## Amuc_2026 Beta-lactamase domain protein in Akkermansia muciniphila [B2UP65]

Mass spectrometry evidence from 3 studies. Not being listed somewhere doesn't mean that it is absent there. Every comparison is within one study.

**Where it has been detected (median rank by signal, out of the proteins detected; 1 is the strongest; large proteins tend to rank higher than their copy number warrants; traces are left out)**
cultured cells	rank 330 of 950 (2 studies, 170 to 490)

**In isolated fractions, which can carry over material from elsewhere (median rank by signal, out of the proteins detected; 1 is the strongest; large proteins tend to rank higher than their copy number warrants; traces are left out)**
cultured cells, EV-free supernatant	rank 270 of 1000 (1 study)

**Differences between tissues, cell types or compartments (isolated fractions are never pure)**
secreted fractions of Akkermansia muciniphila culture medium; extracellular vesicles vs EV-free supernatant: 7x lower (n=3)